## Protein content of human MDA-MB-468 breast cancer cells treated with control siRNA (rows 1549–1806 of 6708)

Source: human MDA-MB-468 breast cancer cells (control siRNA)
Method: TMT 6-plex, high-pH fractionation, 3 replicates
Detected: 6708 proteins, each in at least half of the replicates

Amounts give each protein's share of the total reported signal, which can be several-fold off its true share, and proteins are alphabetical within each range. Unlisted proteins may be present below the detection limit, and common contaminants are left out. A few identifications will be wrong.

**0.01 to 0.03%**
Iron-sulfur clusters transporter ABCB7, mitochondrial (ABCB7) [O75027]; ATPase family gene 2 protein homolog A (AFG2A) [Q8NB90]; Acylglycerol kinase, mitochondrial (AGK) [Q53H12]; Protein argonaute-2 (AGO2) [Q9UKV8]; Adenylate kinase 4, mitochondrial (AK4) [P27144]; A-kinase anchor protein 8 (AKAP8) [O43823]; A-kinase anchor protein 9 (AKAP9) [Q99996]; Aldo-keto reductase family 1 member C3 (AKR1C3) [P42330]; Aflatoxin B1 aldehyde reductase member 2 (AKR7A2) [O43488]; Succinate-semialdehyde dehydrogenase, mitochondrial (ALDH5A1) [P51649]; Alkaline phosphatase, placental type (ALPP) [P05187]; AMP deaminase 2 (AMPD2) [Q01433]; Ankyrin repeat and MYND domain-containing protein 2 (ANKMY2) [Q8IV38]; Acidic leucine-rich nuclear phosphoprotein 32 family member A (ANP32A) [P39687]; AP-1 complex subunit mu-1 (AP1M1) [Q9BXS5].
Arfaptin-1 (ARFIP1) [P53367]; Rho GTPase-activating protein 29 (ARHGAP29) [Q52LW3]; V-type proton ATPase subunit D (ATP6V1D) [Q9Y5K8]; Pre-mRNA-splicing factor SPF27 (BCAS2) [O75934]; BRCA2 and CDKN1A-interacting protein (BCCIP) [Q9P287]; Protein bicaudal D homolog 2 (BICD2) [Q8TD16]; BH3-interacting domain death agonist (BID) [P55957]; Ribosome biogenesis protein BMS1 homolog (BMS1) [Q14692]; Transcription factor BTF3 homolog 4 (BTF3L4) [Q96K17]; Complement C3 (C3) [P01024]; Adenylyl cyclase-associated protein 2 (CAP2) [P40123]; Probable cysteine--tRNA ligase, mitochondrial (CARS2) [Q9HA77]; Caveolae-associated protein 1 (CAVIN1) [Q6NZI2]; Cold-inducible RNA-binding protein (CIRBP) [Q14011]; Cap-specific mRNA (nucleoside-2'-O-)-methyltransferase 1 (CMTR1) [Q8N1G2].
CCHC-type zinc finger nucleic acid binding protein (CNBP) [P62633]; COP9 signalosome complex subunit 6 (COPS6) [Q7L5N1]; Cytochrome c oxidase subunit 5B, mitochondrial (COX5B) [P10606]; Cytochrome c oxidase subunit 6B1 (COX6B1) [P14854]; Oxygen-dependent coproporphyrinogen-III oxidase, mitochondrial (CPOX) [P36551]; Carnitine O-acetyltransferase (CRAT) [P43155]; Tyrosine-protein kinase CSK (CSK) [P41240]; Casein kinase I isoform alpha (CSNK1A1) [P48729]; Cystatin-B (CSTB) [P04080]; Beta-catenin-like protein 1 (CTNNBL1) [A0A087WUB9]; Cytochrome c (CYCS) [P99999]; Probable ATP-dependent RNA helicase DDX47 (DDX47) [Q9H0S4]; ATP-dependent RNA helicase DDX50 (DDX50) [Q9BQ39]; 2,4-dienoyl-CoA reductase [(3E)-enoyl-CoA-producing], mitochondrial (DECR1) [Q16698]; 2-oxoadipate dehydrogenase complex component E1 (DHTKD1) [Q96HY7].
Disks large homolog 1 (DLG1) [Q12959]; DnaJ homolog subfamily B member 11 (DNAJB11) [Q9UBS4]; DnaJ homolog subfamily C member 7 (DNAJC7) [Q99615]; Deoxyribonuclease-2-alpha (DNASE2) [O00115]; Dedicator of cytokinesis protein 7 (DOCK7) [Q96N67]; Dolichol-phosphate mannosyltransferase subunit 1 (DPM1) [H0Y368]; Desmoglein-2 (DSG2) [Q14126]; Thymidylate kinase (DTYMK) [P23919]; Ethylmalonyl-CoA decarboxylase (ECHDC1) [Q9NTX5]; Translation initiation factor eIF2B subunit gamma (EIF2B3) [Q9NR50]; Elongin-B (ELOB) [Q15370]; Alpha-endosulfine (ENSA) [Q5T5H1]; Epsin-1 (EPN1) [Q9Y6I3]; Endoplasmic reticulum aminopeptidase 1 (ERAP1) [Q9NZ08]; Endoplasmic reticulum metallopeptidase 1 (ERMP1) [Q7Z2K6].
Exocyst complex component 4 (EXOC4) [Q96A65]; Exocyst complex component 8 (EXOC8) [Q8IYI6]; Oxaloacetate tautomerase FAHD2A, mitochondrial (FAHD2A) [Q96GK7]; Protein FAM98B (FAM98B) [Q52LJ0]; Ubiquitin-like FUBI-ribosomal protein eS30 fusion protein (FAU) [P62861]; Mitochondrial fission 1 protein (FIS1) [Q9Y3D6]; FAD synthase (FLAD1) [Q8NFF5]; RNA-binding protein FXR1 (FXR1) [P51114]; Transcriptional repressor p66-alpha (GATAD2A) [Q86YP4]; Golgi-specific brefeldin A-resistance guanine nucleotide exchange factor 1 (GBF1) [Q92538]; Guanylate-binding protein 1 (GBP1) [P32455]; GDP-L-fucose synthase (GFUS) [Q13630]; ADP-ribosylation factor-binding protein GGA1 (GGA1) [Q9UJY5]; GRB10-interacting GYF protein 2 (GIGYF2) [Q6Y7W6]; Golgi phosphoprotein 3 (GOLPH3) [Q9H4A6].
G-rich sequence factor 1 (GRSF1) [Q12849]; Glutamate-rich WD repeat-containing protein 1 (GRWD1) [Q9BQ67]; Very-long-chain (3R)-3-hydroxyacyl-CoA dehydratase 3 (HACD3) [Q9P035]; Histone deacetylase 2 (HDAC2) [Q92769]; Probable E3 ubiquitin-protein ligase HERC4 (HERC4) [Q5GLZ8]; HLA class I histocompatibility antigen, B alpha chain (HLA-B) [P01889]; High mobility group nucleosome-binding domain-containing protein 4 (HMGN4) [O00479]; Heterogeneous nuclear ribonucleoprotein H2 (HNRNPH2) [P55795]; Heterogeneous nuclear ribonucleoprotein L-like (HNRPLL) [D6W592]; Homer protein homolog 3 (HOMER3) [Q9NSC5]; Hydroxysteroid dehydrogenase-like protein 2 (HSDL2) [Q6YN16]; Heat shock 70 kDa protein 14 (HSPA14) [Q0VDF9]; Insulin-degrading enzyme (IDE) [P14735]; Phosphatidylinositol 3,4,5-trisphosphate 5-phosphatase 2 (INPPL1) [O15357]; Ras GTPase-activating-like protein IQGAP3 (IQGAP3) [Q86VI3].
Isovaleryl-CoA dehydrogenase, mitochondrial (IVD) [P26440]; Kelch-like ECH-associated protein 1 (KEAP1) [Q14145]; Kinesin-like protein KIF23 (KIF23) [Q02241]; Kinesin-like protein KIFC1 (KIFC1) [Q9BW19]; Importin subunit alpha-5 (KPNA1) [P52294]; La-related protein 7 (LARP7) [Q4G0J3]; Leucine-rich repeat-containing protein 40 (LRRC40) [Q9H9A6]; U6 snRNA-associated Sm-like protein LSm4 (LSM4) [V9GZ56]; Cell growth-regulating nucleolar protein (LYAR) [Q9NX58]; Acyl-protein thioesterase 1 (LYPLA1) [O75608]; Core histone macro-H2A.2 (MACROH2A2) [Q9P0M6]; Mesencephalic astrocyte-derived neurotrophic factor (MANF) [P55145]; Microtubule-associated protein 1S (MAP1S) [Q66K74]; Dual specificity mitogen-activated protein kinase kinase 1 (MAP2K1) [Q02750]; Ensconsin (MAP7) [Q14244].
Mitogen-activated protein kinase 13 (MAPK13) [O15264]; NAD-dependent malic enzyme, mitochondrial (ME2) [P23368]; Methyl-CpG-binding protein 2 (MECP2) [A0A087WXF0]; [F-actin]-monooxygenase MICAL3 (MICAL3) [Q7RTP6]; Double-strand break repair protein MRE11 (MRE11) [P49959]; Large ribosomal subunit protein uL11m (MRPL11) [Q9Y3B7]; Small ribosomal subunit protein mS27 (MRPS27) [Q92552]; Small ribosomal subunit protein mS31 (MRPS31) [Q92665]; Small ribosomal subunit protein uS5m (MRPS5) [P82675]; Serine/threonine-protein kinase MST4 (MST4) [B4E0Y9]; Cytochrome c oxidase subunit 2 (MT-CO2) [P00403]; Mitochondrial carrier homolog 2 (MTCH2) [Q9Y6C9]; Bifunctional methylenetetrahydrofolate dehydrogenase/cyclohydrolase, mitochondrial (MTHFD2) [P13995]; Serine/threonine-protein kinase mTOR (MTOR) [P42345]; Myotrophin (MTPN) [P58546].
Unconventional myosin-Id (MYO1D) [O94832]; N-alpha-acetyltransferase 25, NatB auxiliary subunit (NAA25) [Q14CX7]; N-acetyl-D-glucosamine kinase (NAGK) [Q9UJ70]; NADH dehydrogenase [ubiquinone] flavoprotein 3, mitochondrial (NDUFV3) [P56181]; NHL repeat-containing protein 2 (NHLRC2) [Q8NBF2]; NHS-like protein 3 (NHSL3) [Q9P206]; MKI67 FHA domain-interacting nucleolar phosphoprotein (NIFK) [Q9BYG3]; Nipped-B-like protein (NIPBL) [Q6KC79]; 60S ribosomal export protein NMD3 (NMD3) [C9JA08]; N-myc-interactor (NMI) [Q13287]; Nucleolar protein 6 (NOL6) [Q9H6R4]; U3 small nucleolar RNA-associated protein NOL7 (NOL7) [Q9UMY1]; Nitric oxide synthase-interacting protein (NOSIP) [Q9Y314]; Ribosyldihydronicotinamide dehydrogenase [quinone] (NQO2) [P16083]; Cytosolic 5'-nucleotidase 3A (NT5C3A) [Q9H0P0].
Nucleobindin-1 (NUCB1) [Q02818]; Nuclear ubiquitous casein and cyclin-dependent kinase substrate 1 (NUCKS1) [Q9H1E3]; NudC domain-containing protein 3 (NUDCD3) [Q8IVD9]; Nuclear pore complex protein Nup160 (NUP160) [Q12769]; Nucleoporin NUP188 (NUP188) [Q5SRE5]; Nuclear pore complex protein Nup214 (NUP214) [P35658]; Nuclear pore complex protein Nup85 (NUP85) [Q9BW27]; Nuclear pore complex protein Nup88 (NUP88) [Q99567]; 2'-5'-oligoadenylate synthase 2 (OAS2) [A0A087X0V5]; Serine/threonine-protein kinase OSR1 (OXSR1) [O95747]; Polyadenylate-binding protein 2 (PABPN1) [Q86U42]; Protein mono-ADP-ribosyltransferase PARP14 (PARP14) [Q460N5]; Lymphokine-activated killer T-cell-originated protein kinase (PBK) [Q96KB5]; Protein polybromo-1 (PBRM1) [Q86U86]; Pericentriolar material 1 protein (PCM1) [Q15154].
Programmed cell death protein 4 (PDCD4) [Q53EL6]; Programmed cell death protein 5 (PDCD5) [O14737]; Programmed cell death protein 6 (PDCD6) [O75340]; Prefoldin subunit 6 (PFDN6) [O15212]; 6-phosphofructo-2-kinase/fructose-2,6-bisphosphatase 2 (PFKFB2) [O60825]; PH-interacting protein (PHIP) [Q8WWQ0]; GPI-anchor transamidase component PIGT (PIGT) [Q969N2]; PITH domain-containing protein 1 (PITHD1) [Q9GZP4]; Serine/threonine-protein kinase N1 (PKN1) [Q16512]; Procollagen-lysine,2-oxoglutarate 5-dioxygenase 1 (PLOD1) [Q02809]; Pleiotropic regulator 1 (PLRG1) [O43660]; Mitochondrial-processing peptidase subunit alpha (PMPCA) [Q10713]; Mitochondrial-processing peptidase subunit beta (PMPCB) [O75439]; Bifunctional polynucleotide phosphatase/kinase (PNKP) [Q96T60]; Amidophosphoribosyltransferase (PPAT) [Q06203].
Phosphopantothenate--cysteine ligase (PPCS) [Q9HAB8]; Peptidyl-prolyl cis-trans isomerase D (PPID) [Q08752]; Serine/threonine-protein phosphatase PP1-beta catalytic subunit (PPP1CB) [P62140]; Serine/threonine-protein phosphatase 6 regulatory subunit 3 (PPP6R3) [Q5H9R7]; Protein kinase C delta type (PRKCD) [Q05655]; U4/U6 small nuclear ribonucleoprotein Prp31 (PRPF31) [Q8WWY3]; Phosphoribosyl pyrophosphate synthase-associated protein 1 (PRPSAP1) [Q14558]; Proteasome activator complex subunit 4 (PSME4) [Q14997]; Proteasome assembly chaperone 1 (PSMG1) [O95456]; Proteasome assembly chaperone 2 (PSMG2) [Q969U7]; Prostaglandin reductase 1 (PTGR1) [Q14914]; Receptor-type tyrosine-protein phosphatase kappa (PTPRK) [Q15262]; Queuosine 5'-phosphate N-glycosylase/hydrolase (QNG1) [Q5T6V5]; Double-strand-break repair protein rad21 homolog (RAD21) [O60216]; mRNA export factor RAE1 (RAE1) [P78406].
Ankycorbin (RAI14) [Q9P0K7]; RNA-binding protein 8A (RBM8A) [Q9Y5S9]; REST corepressor 1 (RCOR1) [Q9UKL0]; Retinol dehydrogenase 10 (RDH10) [Q8IZV5]; Retinol dehydrogenase 11 (RDH11) [Q8TC12]; Receptor expression-enhancing protein 5 (REEP5) [Q00765]; Replication factor C subunit 2 (RFC2) [P35250]; RNA-binding protein RO60 (RO60) [P10155]; RNA polymerase II-associated protein 3 (RPAP3) [Q9H6T3]; Ribosome production factor 2 homolog (RPF2) [Q9H7B2]; Large ribosomal subunit protein eL29 (RPL29) [P47914]; Large ribosomal subunit protein eL36 (RPL36) [Q9Y3U8]; Ribonuclease P protein subunit p30 (RPP30) [P78346]; Regulation of nuclear pre-mRNA domain-containing protein 2 (RPRD2) [Q5VT52]; RNA polymerase-associated protein RTF1 homolog (RTF1) [Q92541].
Scaffold attachment factor B2 (SAFB2) [Q14151]; Secernin-1 (SCRN1) [Q12765]; 45 kDa calcium-binding protein (SDF4) [Q9BRK5]; Signal peptidase complex catalytic subunit SEC11A (SEC11A) [P67812]; Nucleoporin SEH1 (SEH1L) [Q96EE3]; Sphingosine-1-phosphate lyase 1 (SGPL1) [O95470]; Small glutamine-rich tetratricopeptide repeat-containing protein alpha (SGTA) [O43765]; Adapter SH3BGRL (SH3BGRL) [O75368]; Endophilin-B2 (SH3GLB2) [B7ZC38]; Shootin-1 (SHTN1) [A0MZ66]; Superkiller complex protein 3 (SKIC3) [Q6PGP7]; Superkiller complex protein 8 (SKIC8) [Q9GZS3]; Sodium-dependent phosphate transport protein 2B (SLC34A2) [O95436]; SWI/SNF complex subunit SMARCC1 (SMARCC1) [Q92922]; SWI/SNF-related matrix-associated actin-dependent regulator of chromatin subfamily E member 1 (SMARCE1) [Q969G3].
Small nuclear ribonucleoprotein Sm D1 (SNRPD1) [P62314]; Small nuclear ribonucleoprotein Sm D3 (SNRPD3) [P62318]; Sorting nexin-12 (SNX12) [A0A087X0R6]; C-Jun-amino-terminal kinase-interacting protein 4 (SPAG9) [A0A087X2D8]; SPATS2-like protein (SPATS2L) [Q9NUQ6]; Sepiapterin reductase (SPR) [P35270]; SRSF protein kinase 1 (SRPK1) [Q96SB4]; Serine/arginine-rich splicing factor 11 (SRSF11) [Q05519]; Serine/threonine-protein kinase 10 (STK10) [O94804]; E3 ubiquitin-protein ligase CHIP (STUB1) [Q9UNE7]; Syntaxin-binding protein 2 (STXBP2) [Q15833]; SURP and G-patch domain-containing protein 2 (SUGP2) [M0R2Z9]; SUN domain-containing protein 1 (SUN1) [O94901]; Surfeit locus protein 6 (SURF6) [O75683]; Transforming acidic coiled-coil-containing protein 2 (TACC2) [O95359].
Threonine--tRNA ligase, mitochondrial (TARS2) [Q9BW92]; Tubulin-specific chaperone E (TBCE) [Q15813]; Trans-Golgi network integral membrane protein 2 (TGOLN2) [O43493]; THO complex subunit 1 (THOC1) [A0A087WWS1]; THO complex subunit 5 (THOC5) [Q13769]; THUMP domain-containing protein 1 (THUMPD1) [Q9NXG2]; Cytotoxic granule associated RNA binding protein TIA1 (TIA1) [P31483]; Mitochondrial import inner membrane translocase subunit TIM50 (TIMM50) [Q3ZCQ8]; Transmembrane protein 214 (TMEM214) [Q6NUQ4]; Transmembrane protein 43 (TMEM43) [Q9BTV4]; Thioredoxin-related transmembrane protein 1 (TMX1) [Q9H3N1]; Cellular tumor antigen p53 (TP53) [P04637]; TP53-binding protein 1 (TP53BP1) [Q12888]; Telomerase RNA component interacting RNase (TRIR) [Q9BQ61]; Pre-rRNA-processing protein TSR1 homolog (TSR1) [Q2NL82].
Thiosulfate:glutathione sulfurtransferase (TSTD1) [Q8NFU3]; Gamma-tubulin complex component 2 (TUBGCP2) [Q9BSJ2]; Thioredoxin-like protein 1 (TXNL1) [O43396]; Thymidylate synthase (TYMS) [P04818]; Ubiquitin-like domain-containing CTD phosphatase 1 (UBLCP1) [Q8WVY7]; Ubiquilin-4 (UBQLN4) [Q9NRR5]; Ubiquitin carboxyl-terminal hydrolase isozyme L5 (UCHL5) [Q9Y5K5]; Regulator of nonsense transcripts 3B (UPF3B) [Q9BZI7]; U3 small nucleolar RNA-associated protein 14 homolog A (UTP14A) [Q9BVJ6]; U3 small nucleolar RNA-associated protein 15 homolog (UTP15) [Q8TED0]; Serine/threonine-protein kinase VRK1 (VRK1) [Q99986]; Vacuolar protein sorting-associated protein VTA1 homolog (VTA1) [Q9NP79]; Ribosome biogenesis protein WDR12 (WDR12) [Q9GZL7]; WD repeat-containing protein 75 (WDR75) [Q8IWA0]; Serine/threonine-protein kinase WNK2 (WNK2) [Q9Y3S1].
ATPase WRNIP1 (WRNIP1) [Q96S55]; Zinc finger CCCH domain-containing protein 11A (ZC3H11A) [O75152]; Zinc finger MYM-type protein 4 (ZMYM4) [Q5VZL5].